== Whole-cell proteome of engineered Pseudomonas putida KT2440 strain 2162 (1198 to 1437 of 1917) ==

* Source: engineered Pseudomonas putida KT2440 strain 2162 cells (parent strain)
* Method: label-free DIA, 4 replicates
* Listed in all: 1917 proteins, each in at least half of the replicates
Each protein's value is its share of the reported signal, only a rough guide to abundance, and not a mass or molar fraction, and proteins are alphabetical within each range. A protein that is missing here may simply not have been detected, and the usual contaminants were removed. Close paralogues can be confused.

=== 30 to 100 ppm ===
aguA (Agmatine deiminase); apaG (Protein ApaG); apaH (Bis(5'-nucleosyl)-tetraphosphatase, symmetrical); apt (Adenine phosphoribosyltransferase); arcD (Arginine/ornithine antiporter); argE (Acetylornithine deacetylase); aruF (Arginine N-succinyltransferase); aspC (Aspartate aminotransferase); betB (Betaine aldehyde dehydrogenase); bglX (Periplasmic beta-glucosidase); bioA (Adenosylmethionine-8-amino-7-oxononanoate aminotransferase); ccoP-2 (Cbb3-type cytochrome c oxidase subunit); cheY (Chemotaxis protein CheY); cioA (Ubiquinol oxidase subunit I, cyanide insensitive); cmaX (CmaX protein); cmpX (CmpX protein); coaE (Dephospho-CoA kinase); creA (CreA protein); csdA (Probable cysteine desulfurase); cti (Esterified fatty acid cis/trans isomerase); cumA (Multicopper oxidase).
cysE (Serine O-acetyltransferase); cysP (Sulfate ABC transporter, periplasmic sulfate-binding protein); dadA2 (D-amino acid dehydrogenase 2); dbpA (ATP-dependent RNA helicase DbpA); dnaX (DNA polymerase III, gamma and tau subunits); dsbC (Thiol:disulfide interchange protein DsbC); dsbE (Thiol:disulfide interchange protein DsbE); est (Esterase); estB (Carboxylesterase); eutB (Ethanolamine ammonia-lyase, heavy subunit); fadB2x (3-hydroxyacyl-CoA dehydrogenase FadB2x); folC (Folylpolyglutamate synthetase); folP (Dihydropteroate synthase); galE (UDP-glucose-4-epimerase); gatC (Aspartyl/glutamyl-tRNA(Asn/Gln) amidotransferase subunit C); gcdH (Glutaryl-CoA dehydrogenase); glxR (2-hydroxy-3-oxopropionate reductase); gmhA (Phosphoheptose isomerase); gmk (Guanylate kinase); hemF (Oxygen-dependent coproporphyrinogen-III oxidase); hisF (Imidazole glycerol phosphate synthase subunit HisF).
hisI (Phosphoribosyl-AMP cyclohydrolase); hprA (Glycerate dehydrogenase); hsdR (Type I restriction-modification system, R subunit); hutI (Imidazolonepropionase); iscA (Iron-binding protein IscA); ispA (Geranyltranstransferase); ldhA (D-lactate dehydrogenase); lipA (Lipoyl synthase); lpxB (Lipid-A-disaccharide synthase); lpxD (UDP-3-O-acylglucosamine N-acyltransferase); mcpS (Methyl-accepting chemotaxis protein McpS); miaA (tRNA dimethylallyltransferase); minC (Probable septum site-determining protein MinC); mnmA (tRNA-specific 2-thiouridylase MnmA); mnmE (tRNA modification GTPase MnmE); mnmG (tRNA uridine 5-carboxymethylaminomethyl modification enzyme MnmG); mrcB (Penicillin-binding protein 1B); nadB (L-aspartate oxidase); nadK (NAD kinase); ndh (NADH dehydrogenase); nlpD (Lipoprotein NlpD).
nuoL (NADH dehydrogenase I, L subunit); oprD (Porin D); orn (Oligoribonuclease); phaC (Poly(3-hydroxyalkanoate) polymerase 2); phoU (Phosphate-specific transport system accessory protein PhoU); pncB (Nicotinate phosphoribosyltransferase); PP_0019 (Uncharacterized protein); PP_0030 (Histidine kinase); PP_0063 (Lipid A biosynthesis lauroyl acyltransferase, putative); PP_0088 (Luciferase-like monooxygenase); PP_0130 (N-acetylmuramoyl-L-alanine amidase family protein); PP_0299 (Uncharacterized protein); PP_0335 (Glutathione S-transferase family protein); PP_0383 (Tryptophan 2-monooxygenase, putative); PP_0430 (Uncharacterized protein); PP_0509 (Uncharacterized protein); PP_0566 (Translation initiation factor SUI1); PP_0580 (MaoC domain protein); PP_0624 (Laccase domain protein); PP_0735 (Molybdopterin biosynthesis MoeB protein, putative); PP_0756 (Phospholipid/glycerol acyltransferase domain-containing protein).
PP_0765 (Adhesin); PP_0852 (Transcriptional regulator, Cro/CI family); PP_0864 (Ornithine decarboxylase, putative); PP_0891 (Lipid/polyisoprenoid-binding YceI-like domain-containing protein); PP_0938 (YhdP central domain-containing protein); PP_0971 (SnoaL-like domain-containing protein); PP_1015 (Sugar ABC transporter, periplasmic sugar-binding protein); PP_1058 (peptidoglycan glycosyltransferase); PP_1066 (Sigma-54 dependent response regulator); PP_1104 (AotO-related protein); PP_1120 (Uncharacterized protein); PP_1135 (Uncharacterized protein); PP_1143 (3-hydroxyisobutyrate dehydrogenase family protein); PP_1207 (HIT domain-containing protein); PP_1313 (Transcriptional regulator, AraC family); PP_1348 (MutT/nudix family protein/thiamine-phosphate pyrophosphorylase, putative); PP_1349 (Corrinoid adenosyltransferase); PP_1459 (CBS domain protein); PP_1475 (CAIB/BAIF family protein); PP_1492 (Sensor histidine kinase/response regulator); PP_1500 (Lipoprotein, putative).
PP_1504 (Pilin assembly protein); PP_1516 (RND membrane fusion protein); PP_1517 (RND efflux transporter); PP_1657 (MazG family protein); PP_1658 (Nucleoprotein/polynucleotide-associated enzyme); PP_1668 (DnaA family protein); PP_1716 (Transcriptional regulator, Cro/CI family); PP_1721 (Hydrolase, haloacid dehalogenase-like family); PP_1738 (Serine/threonine protein kinase); PP_1775 (Metallo-beta-lactamase family protein); PP_1786 (Glycosyl transferase, putative); PP_1894 (Glutathione S-transferase family protein); PP_1898 (MotA/TolQ/ExbB proton channel family protein); PP_1987 (Methlytransferase, UbiE/COQ5 family); PP_2021 (L-alpha-hydroxyglutaric acid gamma-lactonase); PP_2053 (DUF3144 domain-containing protein); PP_2059 (UPF0337 protein PP_2059); PP_2129 (MOSC domain-containing protein); PP_2138 (DUF1653 domain-containing protein); PP_2140 (PasA protein); PP_2147 (Peptidoglycan-binding protein CsiV).
PP_2182 (ProQ/FinO domain-containing protein); PP_2195 (Periplasmic polyamine-binding protein, putative); PP_2305 (PNPLA domain-containing protein); PP_2306 (Lipoprotein, putative); PP_2310 (Methyl-accepting chemotaxis transducer); PP_2351 (Acetyl-CoA synthetase, putative); PP_2436 (Transcriptional regulator, LysR family); PP_2449 (SPOR domain-containing protein); PP_2460 (Inosine-uridine preferring nucleoside hydrolase); PP_2476 (Alcohol dehydrogenase, zinc-containing); PP_2505 (GAF domain/GGDEF domain protein); PP_2550 (Probable transcriptional regulatory protein PP_2550); PP_2568 (Ring-cleaving dioxygenase); PP_2583 (Acetyltransferase, GNAT family); PP_2882 (2-hydroxychromene-2-carboxylate isomerase, putative); PP_2893 (Translocation and assembly module TamB C-terminal domain-containing protein); PP_2930 (L-serine dehydratase, putative); PP_2941 (Abasic site processing protein); PP_2944 (Histidine kinase); PP_3120 (Oxidoreductase, aldo/keto reductase family); PP_3138 (VirK domain protein).
PP_3139 (Glycosyl transferase, group 1 family protein); PP_3186 (Transcriptional activator, putative); PP_3290 (Universal stress protein family); PP_3361 (Aminotransferase, class III); PP_3366 (Transcriptional regulator, LysR family); PP_3506 (Magnesium chelatase, subunit ChII); PP_3509 (Glyoxalase family protein); PP_3530 (S-ureidoglycine aminohydrolase); PP_3591 (Malate dehydrogenase, putative); PP_3623 (Cytochrome c family protein); PP_3680 (OLD protein-like TOPRIM domain-containing protein); PP_3827 (Nitronate monooxygenase); PP_3909 (Uncharacterized protein); PP_3925 (Aminoglycoside phosphotransferase domain-containing protein); PP_4066 (Enoyl-CoA hydratase, putative); PP_4199 (Lipoprotein, putative); PP_4295 (Transcriptional regulator, TetR family); PP_4315 (Phenazine biosynthesis protein, PhzF family); PP_4379 (3-oxoacyl-(Acyl-carrier-protein) synthase III); PP_4399 (Glutamine synthetase, putative); PP_4428 (Amino acid ABC transporter, periplasmic amino acid-binding protein).
PP_4460 (Transcriptional regulator, LysR family); PP_4476 (Topoisomerase II); PP_4483 (Basic amino acid ABC transporter, ATP-binding protein); PP_4593 (DUF465 domain-containing protein); PP_4633 (SMc04008-like domain-containing protein); PP_4646 (Ferredoxin--NADP+ reductase, putative); PP_4668 (Transcriptional regulator, LysR family); PP_4669 (OmpA family protein); PP_4685 (TfoX C-terminal domain-containing protein); PP_4692 (Aminotransferase, class I); PP_4857 (Uncharacterized protein YhjG); PP_4863 (Branched-chain amino acid ABC transporter, ATP-binding protein); PP_4933 (Metal ABC transporter ATPase); PP_4943 (Glycosyl transferase, putative); PP_4959 (Sensory box protein/response regulator); PP_4961 (Lipoprotein, putative); PP_4971 (Membrane-bound lytic murein transglycosylase A); PP_5006 (Transcriptional regulator, TetR family); PP_5039 (DUF924 domain-containing protein); PP_5100 (dITP/XTP pyrophosphatase); PP_5163 (Acetyltransferase, CysE/LacA/LpxA/NodL family).
PP_5164 (Penicillin amidase family protein); PP_5174 (Efflux membrane fusion protein, RND family); PP_5175 (HlyD family secretion protein); PP_5182 (Aminotransferase, class III); PP_5212 (Oxidoreductase, iron-sulfur-binding); PP_5252 (Amidohydrolase 3 domain-containing protein); PP_5300 (Transcriptional regulator, LysR family); PP_5319 (Lipoprotein); PP_5345 (Acetyltransferase, GNAT family); pstS (Phosphate ABC transporter, periplasmic phosphate-binding protein); pth (Peptidyl-tRNA hydrolase); ptsN (Phosphotransferase system, nitrogen regulatory IIA protein); ptxS (HTH-type transcriptional regulator PtxS); queF (NADPH-dependent 7-cyano-7-deazaguanine reductase); rbsB (Ribose ABC transporter, periplasmic ribose-binding protein); ribE-1 (Riboflavin synthase, alpha subunit); ribF (Riboflavin biosynthesis protein); rimM (Ribosome maturation factor RimM); rnc (Ribonuclease 3); rnd (Ribonuclease D); rubB (Rubredoxin reductase).
sbcD (Exonuclease SbcD); sda-2 (L-serine dehydratase, iron-sulfur-dependent, single chain form); secF (Protein-export membrane protein SecF); selU (tRNA 2-selenouridine synthase); sixA (Phosphohistidine phosphatase SixA); smpB (SsrA-binding protein); sspA (Stringent starvation protein A); ssuD (Alkanesulfonate monooxygenase); surE (5'-nucleotidase SurE); thiE (Thiamine-phosphate synthase); thyA (Thymidylate synthase); tpm (Thiopurine S-methyltransferase); trmA (tRNA/tmRNA (uracil-C(5))-methyltransferase); trmJ (tRNA (cytidine/uridine-2'-O-)-methyltransferase TrmJ); trxC (Thioredoxin 2); tsaC (Threonylcarbamoyl-AMP synthase); tsaD (tRNA N6-adenosine threonylcarbamoyltransferase); ttg2B (Toluene tolerance ABC efflux transporter, permease); vanA (Vanillate demethylase A); wbpZ (Glycosyl transferase WbpZ); xseA (Exodeoxyribonuclease 7 large subunit).
xseB (Exodeoxyribonuclease 7 small subunit); ycgR (Flagellar brake protein YcgR); zapE (Cell division protein ZapE).

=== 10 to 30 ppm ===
epd (D-erythrose-4-phosphate dehydrogenase); PP_0145 (Na+/Pi cotransporter family protein); PP_0628 (DUF1780 domain-containing protein); PP_3522 (RidA family protein); PP_4115 (Uncharacterized protein); PP_4285 (5-hydroxyisourate hydrolase).